Title: ABCB6 – ATP-binding cassette sub-family B member 6, Equus caballus

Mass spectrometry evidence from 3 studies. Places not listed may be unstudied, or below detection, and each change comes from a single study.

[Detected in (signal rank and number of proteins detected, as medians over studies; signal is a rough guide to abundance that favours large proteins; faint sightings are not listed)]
• left ventricle; rank 210 of 2700 (1 study)
• right atrium; rank 330 of 3000 (1 study)
• left atrium; rank 660 of 3100 (1 study)
• common digital extensor tendon; rank 910 of 3800 (1 study)
• myofibroblasts; rank 1200 of 3200 (1 study)
• superficial digital flexor tendon; rank 1500 of 4600 (1 study)
• deep digital flexor tendon; rank 1500 of 3900 (1 study)